Title: LRRC4C Leucine-rich repeat-containing protein 4C in Homo sapiens

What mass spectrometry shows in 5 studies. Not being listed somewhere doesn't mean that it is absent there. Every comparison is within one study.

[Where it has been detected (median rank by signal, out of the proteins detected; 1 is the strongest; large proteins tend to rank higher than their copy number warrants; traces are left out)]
- white matter  rank 4700 of 6900 (1 study)
- U2OS cells  rank 5500 of 8700 (1 study)

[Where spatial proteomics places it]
- plasma membrane  iNeurons

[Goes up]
- human iPSC-derived cells carrying doxycycline-inducible NGN2, cultured feeder-free; day 14 of neuronal induction vs undifferentiated iPSCs: quantified only in Day 14 neurons (n=3)

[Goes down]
- in vitro differentiated human SGBS adipocytes; 10 µM TBBPA vs DMSO (8 days): 1.6x (n=4)